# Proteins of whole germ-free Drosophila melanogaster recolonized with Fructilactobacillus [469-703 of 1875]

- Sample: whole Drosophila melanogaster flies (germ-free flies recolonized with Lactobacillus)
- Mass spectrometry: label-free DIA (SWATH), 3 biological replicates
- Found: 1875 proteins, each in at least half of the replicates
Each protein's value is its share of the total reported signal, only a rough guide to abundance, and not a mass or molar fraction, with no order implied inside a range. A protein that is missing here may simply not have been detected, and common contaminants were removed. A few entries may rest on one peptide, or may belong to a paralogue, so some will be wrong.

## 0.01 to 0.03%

| gene | accession | name |
| --- | --- | --- |
| Acbp5 | Q9VSP9 | ACB domain-containing protein |
| AcCoAS | Q9VP61 | Acetyl-coenzyme A synthetase |
| Acox1 | Q7KML2 | Acyl-coenzyme A oxidase 1 |
| Acp62F | O46202 | Accessory gland protein Acp62F |
| Acp76A | Q9VVW1 | Accessory gland protein Acp76A |
| Acsl | A0A0B4KFE4 | Acyl-CoA synthetase long-chain, isoform J |
| AGBE | A1Z992 | 1,4-alpha-glucan branching enzyme |
| Ak2 | Q9U915 | Adenylate kinase 2 |
| Aldh-III | A0A0C4DHC8 | Aldedh domain-containing protein |
| Aldh7A1 | Q8SXQ1 | Aldedh domain-containing protein |
| alpha-Est7 | Q9VIB5 | Carboxylic ester hydrolase |
| anon-SAGE:Wang-122 | Q0E8T1 | Lipase domain-containing protein |
| anon-WO0172774.89 | Q9VTY2 | Aldo_ket_red domain-containing protein |
| AnxB10 | P22465 | Annexin B10 |
| AOX1 | Q9VF53 | Aldehyde oxidase 1 |
| AOX3 | Q9VF51 | FAD-binding PCMH-type domain-containing protein |
| Apt1 | M9PEW1 | Abhydrolase_2 domain-containing protein |
| ArfGAP3 | A8JNX0 | Arf-GAP domain-containing protein |
| Argl | Q9VLG9 | Argininosuccinate lyase, isoform B |
| Arr1 | P15372 | Phosrestin-2 |
| aspr | Q9W5X1 | Asperous, isoform A |
| ATPsynE | O77134 | ATP synthase subunit e, mitochondrial |
| baf | Q9VLU0 | Barrier-to-autointegration factor |
| Bbd | A1ZBU8 | Uncharacterized protein, isoform A |
| BcDNA:RE33866 | Q0E8X8 | ATP synthase F1 subunit epsilon |
| BcDNA:RH09070 | Q9W4U2 | RH09070p |
| BcDNA:RH27395 | A0A0B4K897 | Uncharacterized protein, isoform O |
| bero | Q9VII1 | UPAR/Ly6 domain-containing protein bero |
| beta-Spec | Q00963 | Spectrin beta chain |
| BG642163 | Q3HKQ0 | BG642163, isoform A |
| BomBc3 | Q9VD48 | Bomanin bicipital 3, isoform A |
| CalpA | Q11002 | Calpain-A |
| CAP | A0A0B4K7L3 | CAP, isoform X |
| Capr | Q9I7D3 | Caprin homolog |
| capt | Q9VPX6 | Adenylyl cyclase-associated protein |
| Ccdc56 | P0DKM0 | Cytochrome c oxidase assembly factor 3, mitochondrial |
| CCT1 | P12613 | T-complex protein 1 subunit alpha |
| CCT8 | Q7K3J0 | CCT-theta |
| Cdc42 | P40793 | Cdc42 homolog |
| CG11334 | Q9V9X4 | Methylthioribose-1-phosphate isomerase |
| CG17022 | Q9VLB4 | Uncharacterized protein |
| CG17896 | Q7KW39 | Probable methylmalonate-semialdehyde/malonate-semialdehyde dehydrogenase [acylating], mitochondrial |
| CG3950 | M9PDW8 | Calponin-homology (CH) domain-containing protein |
| CG9338 | Q9VIH9 | UPAR/Ly6 domain-containing protein CG9338 |
| CG9480 | A0A0B4LH29 | Uncharacterized protein, isoform B |
| Chc | P29742 | Clathrin heavy chain |
| cher | Q9VEN1 | Filamin-A |
| chp | P12024 | Chaoptin |
| Cht6 | M9NDS9 | Chitinase 6, isoform C |
| cib | O97428 | Ciboulot, isoform A |
| Cisd | Q9VAM6 | CDGSH iron-sulfur domain protein |
| CKIalpha | Q7JWT4 | Protein kinase domain-containing protein |
| Clic | Q9VY78 | Chloride intracellular channel Clic |
| colt | Q9VQG4 | Congested-like trachea protein |
| comt/Nsf2 | P46461 | Vesicle-fusing ATPase 1 |
| COX5B | Q9VMB9 | Cytochrome c oxidase subunit 5B, isoform A |
| Cpr49Ab | A1Z8Y3 | Cuticular protein 49Ab |
| CT27394 | Q9W306 | GEO08256p1 |
| CT33083 | Q9VBT8 | CHK domain-containing protein |
| CtsK2 | A1ZAU4 | RH39096p |
| Cyp6a2 | P33270 | Cytochrome P450 6a2 |
| Cyp6g1 | Q9V674 | Cytochrome P450 6g1 |
| Cys | P23779 | Cystatin-like protein |
| Cyt-b5 | Q9V4N3 | Cytochrome b5 |
| Dhpr | Q9VSU6 | Dihydropteridine reductase |
| dj-1beta | Q9VA37 | Protein dj-1beta |
| dm1 | Q9Y112 | Aldo_ket_red domain-containing protein |
| Dmel\CG10513 | Q9VBT7 | CHK domain-containing protein |
| Dmel\CG10562 | Q961Q8 | CHK domain-containing protein |
| Dmel\CG11396 | Q9VPB6 | TPR_REGION domain-containing protein |
| Dmel\CG12171 | Q9VNF3 | RE01652p |
| Dmel\CG14292 | Q9VE26 | CG14292-PA |
| Dmel\CG1532 | Q9VRD4 | Glyoxalase domain-containing protein 4 |
| Dmel\CG16904 | Q9VH57 | Elongation of very long chain fatty acids protein |
| Dmel\CG17472 | Q9VIL5 | GEO08953p1 |
| Dmel\CG17919 | Q9VI09 | GH14494p |
| Dmel\CG1907 | Q9VAJ9 | Mitochondrial 2-oxoglutarate/malate carrier protein |
| Dmel\CG31313 | Q8SZN1 | Cystatin domain-containing protein |
| Dmel\CG31784 | Q8INZ5 | DUF4201 domain-containing protein |
| Dmel\CG5162 | Q9VX69 | Lipase domain-containing protein |
| Dmel\CG5946 | X2JGK6 | NADH-cytochrome b5 reductase |
| Dmel\CG5958 | Q9VM12 | CRAL-TRIO domain-containing protein |
| Dmel\CG6028 | Q95SI7 | FAA_hydrolase domain-containing protein |
| Dmel\CG6178 | Q9VCC6 | Luciferin 4-monooxygenase |
| Dmel\CG6329 | Q7K188 | Protein quiver |
| Dmel\CG6415 | Q9VKR4 | Aminomethyltransferase |
| Dmel\CG6484 | Q7K3P6 | MFS domain-containing protein |
| Dmel\CG6733 | Q9VCQ9 | M20_dimer domain-containing protein |
| Dmel\CG7322 | Q9VWP2 | RH57257p |
| Dmel\CG7910 | Q9VHW0 | Amidase domain-containing protein |
| Dmel\CG9029 | X2JDB2 | Uncharacterized protein, isoform B |
| Dmel\CG9394 | Q9W2L6 | RH02475p |
| Dnah3 | Q9VZ77 | Dynein, axonemal, heavy chain 3, isoform D |
| Dp1 | Q7KN75 | Dodeca-satellite-binding protein 1, isoform A |
| Ebp | Q9U6L5 | Ejaculatory bulb-specific protein 1 |
| eca | Q9I7K5 | Transmembrane emp24 domain-containing protein eca |
| Echs1 | Q7JR58 | Enoyl-CoA hydratase, short chain 1, isoform A |
| eEF1gamma | Q9NJH0 | Elongation factor 1-gamma |
| Eglp4 | A0A0B4KFZ1 | Entomoglyceroporin 4, isoform F |
| EloB | O44226 | Ubiquitin-like domain-containing protein |
| EndoA | Q8T390 | Endophilin-A |
| Etf-QO | Q7JWF1 | Electron transfer flavoprotein-ubiquinone oxidoreductase |
| Fas1 | P10674 | Fasciclin-1 |
| FASN2 | M9PB21 | 3-oxoacyl-[acyl-carrier-protein] reductase |
| FASN3 | Q7PLB8 | 3-oxoacyl-[acyl-carrier-protein] reductase |
| fax | Q95RI5 | Failed axon connections |
| fbp | A0A0U1RVK6 | Fructose-bisphosphatase |
| FeCh | Q9V9S8 | Ferrochelatase, mitochondrial |
| Fer1HCH | A0A0B4KI27 | Ferritin |
| Fim | Q8IQZ7 | FI19014p1 |
| Fkbp59 | Q9VL78 | FK506-binding protein 59 |
| Fundc1 | Q9VL16 | RE45833p |
| Gabat | Q9VW68 | (S)-3-amino-2-methylpropionate transaminase |
| Gale | Q9W0P5 | UDP-glucose 4-epimerase |
| Ggamma30A | Q9NFZ3 | Guanine nucleotide-binding protein subunit gamma-e |
| Gip | P36951 | Putative hydroxypyruvate isomerase |
| Glo1 | A1Z6X6 | Glyoxalase I |
| GluProRS | P28668 | Bifunctional glutamate/proline--tRNA ligase |
| Got1 | A1ZAA5 | Aspartate transaminase |
| Grx1 | Q9VVT6 | Glutaredoxin domain-containing protein |
| GS | M9NFH8 | Glutamine amidotransferase type-2 domain-containing protein |
| GstE3 | A1ZB68 | FI01423p |
| GstO3 | Q9VSL2 | Glutathione S transferase O3 |
| Hex-A | Q9W330 | Phosphotransferase |
| His1 | P02255 | Histone H1 |
| Hsp27 | P02518 | Heat shock protein 27 |
| hts | Q02645 | Protein hu-li tai shao |
| Idgf4 | Q9W303 | Chitinase-like protein Idgf4 |
| igl | Q7JPS2 | Igloo, isoform A |
| Inos | O97477 | Inositol-3-phosphate synthase |
| Irp-1A | Q9VCV4 | Citrate hydro-lyase |
| Karybeta3 | Q9VN44 | FI07923p |
| kcc | A0A0B4LGD3 | Kazachoc, isoform G |
| kl-5 | Q5LJN5 | Male fertility factor kl5 |
| klar | M9PGK7 | KASH domain-containing protein |
| koi | A0A0B4KEE4 | Klaroid protein |
| LamC | Q03427 | Lamin-C |
| LanB1 | P11046 | Laminin subunit beta-1 |
| lap | Q9VI75 | Phosphatidylinositol-binding clathrin assembly protein LAP |
| lectin-29Ca | Q9VLM0 | C-type lectin domain-containing protein |
| LManII | Q8IPB7 | Alpha-mannosidase |
| LManV | Q9VLH9 | Alpha-mannosidase |
| LSm1 | Q9W2K2 | U6 snRNA-associated Sm-like protein LSm1 |
| Lsp2 | Q24388 | Larval serum protein 2 |
| Mal-B2 | A0A4P1SA55 | Aamy domain-containing protein |
| MED26 | Q9V4F9 | Mediator of RNA polymerase II transcription subunit 26 |
| mil | Q9VAZ1 | AT14585p |
| Mipp1 | Q9VV72 | Multiple inositol polyphosphate phosphatase 1 |
| MKP-like | X2JEB8 | Dual specificity protein phosphatase |
| Moe | P46150 | Moesin/ezrin/radixin homolog 1 |
| Msp300 | M9MRJ4 | KASH domain-containing protein |
| Mtap | Q9V813 | S-methyl-5'-thioadenosine phosphorylase |
| Nacalpha | Q94518 | Nascent polypeptide-associated complex subunit alpha |
| ND-13A | Q9VMU0 | NADH dehydrogenase [ubiquinone] iron-sulfur protein 6, mitochondrial |
| ND-39 | Q9VPE2 | Epimerase domain-containing protein |
| ND-B14 | Q7JZK1 | Complex I-B14 |
| ND-B16.6 | Q9W402 | Complex I-B16.6 |
| ND-B22 | Q9VJZ4 | NADH dehydrogenase [ubiquinone] 1 beta subcomplex subunit 9 |
| Nipsnap | Q9VXK0 | Protein NipSnap |
| Obp56d | Q8SY61 | General odorant-binding protein 56d |
| Obp99a | Q9VAJ4 | General odorant-binding protein 99a |
| ogre | P27716 | Innexin inx1 |
| Osi10a | Q9VNN0 | Osiris 10a |
| OstDelta | Q7K110 | Dolichyl-diphosphooligosaccharide--protein glycosyltransferase subunit 2 |
| ova | Q9VL20 | Nrf1_DNA-bind domain-containing protein |
| parvin | Q9VWD0 | GH23568p |
| Pdxk | Q7KUC2 | Pyridoxal kinase |
| Pect | Q9VK25 | ethanolamine-phosphate cytidylyltransferase |
| pepCG10602 | Q9VJ39 | Leukotriene A(4) hydrolase |
| Pgd | P41572 | 6-phosphogluconate dehydrogenase, decarboxylating |
| Phb1 | P24156 | Prohibitin 1 |
| PIG-S | Q9VC10 | Phosphatidylinositol glycan anchor biosynthesis class S |
| PNUTS | Q7KU01 | Phosphatase 1 nuclear targeting subunit, isoform D |
| poe | Q9VLT5 | Protein purity of essence |
| Porin2 | Q9VKP2 | GH26960p |
| Pp2A-29B | P36179 | Serine/threonine-protein phosphatase PP2A 65 kDa regulatory subunit |
| Ppn | Q868Z9 | Papilin |
| PPO1 | Q7K2W6 | Tyrosinase_Cu-bd domain-containing protein |
| PPO2 | Q9V521 | Phenoloxidase 2 |
| Prosalpha1 | Q9XZJ4 | Proteasome subunit alpha type-6 |
| Prosalpha5 | Q95083 | Proteasome subunit alpha type-5 |
| Prosalpha7 | Q9V5C6 | Proteasome subunit alpha type-3 |
| Prosbeta1 | A0AQH0 | Proteasome subunit beta |
| Prosbeta7 | Q9VNA5 | Proteasome subunit beta type-4 |
| Psa | Q8IRH1 | Puromycin-sensitive aminopeptidase |
| Rab11 | O18335 | Rab11 |
| rhea | Q9VSL8 | Rhea, isoform B |
| RpL15 | O17445 | Large ribosomal subunit protein eL15 |
| RpL18 | Q9VS34 | Large ribosomal subunit protein eL18 |
| RpL23A | Q9W0A8 | Ribosomal_L23eN domain-containing protein |
| RpL26 | Q9VVU2 | KOW domain-containing protein |
| RpL27A | P41092 | Large ribosomal subunit protein uL15 |
| RpL3 | O16797 | Large ribosomal subunit protein uL3 |
| RpL36 | P49630 | Large ribosomal subunit protein eL36 |
| RpL7A | P46223 | Large ribosomal subunit protein eL8 |
| Rpn9 | Q7KMP8 | 26S proteasome non-ATPase regulatory subunit 13 |
| RpS10b | Q9VWG3 | Small ribosomal subunit protein eS10B |
| RpS18 | P41094 | Small ribosomal subunit protein uS13 |
| RpS2 | P31009 | Small ribosomal subunit protein uS5 |
| RpS27 | Q9VBU9 | 40S ribosomal protein S27 |
| RpS29 | Q9VH69 | Small ribosomal subunit protein uS14 |
| RpS5a | Q24186 | Small ribosomal subunit protein uS7A |
| Rpt1 | Q7KMQ0 | 26S proteasome regulatory subunit 7 |
| Rpt6 | O18413 | 26S proteasome regulatory subunit 8 |
| Rtnl1 | E1JHT6 | Reticulon-like protein |
| rump | Q9VHC7 | FI21236p1 |
| RyR | Q24498 | Ryanodine receptor |
| salr | Q9VKH3 | FI23031p1 |
| Sap47 | Q960T2 | Synapse-associated protein of 47 kDa |
| Sccpdh2 | Q9VG81 | Sacchrp_dh_NADP domain-containing protein |
| Sf3b1 | Q9VPR5 | TOG domain-containing protein |
| Sfp33A3 | E1JHG2 | Kazal-like domain-containing protein |
| Sgp | Q9VLJ7 | Fatty acyl-CoA reductase |
| shi | P27619 | Dynamin |
| Sms | X2JGL7 | PABS domain-containing protein |
| SmydA-9 | Q9W373 | SET domain-containing protein |
| Stip1 | Q9VPN5 | TPR_REGION domain-containing protein |
| su(r) | Q9W374 | Dihydropyrimidine dehydrogenase |
| Syp | A0A0B4KHI4 | Syncrip, isoform Q |
| t | Q9W369 | Beta-alanyl-dopamine/carcinine hydrolase |
| Tapdelta | Q7KLX3 | Signal sequence receptor subunit delta |
| Tmem214 | Q9VKM7 | AT01533p |
| tmod | A0A0B4K6N4 | Tropomodulin, isoform N |
| TpnC73F | P47949 | Troponin C, isoform 3 |
| Tret1 | A1Z8N1 | Trehalose transporter 1 |
| trsn | Q7JVK6 | Component 3 of promoter of RISC |
| Tudor-SN | Q9W0S7 | Staphylococcal nuclease domain-containing protein 1 |
| Uch | P35122 | Ubiquitin carboxyl-terminal hydrolase |
| Ugt49B1 | Q9W2J4 | UDP-glucuronosyltransferase |
| UQCR-14 | Q9VXI6 | Cytochrome b-c1 complex subunit 7 |
| uzip | P10379 | Protein unzipped |
| Vps35 | Q9W277 | Vacuolar protein sorting-associated protein 35 |
| wdp | Q9W266 | Protein windpipe |
| Zasp67 | Q9VT49 | PDZ domain-containing protein |
| zda | Q7K3D4 | Peptidylprolyl isomerase |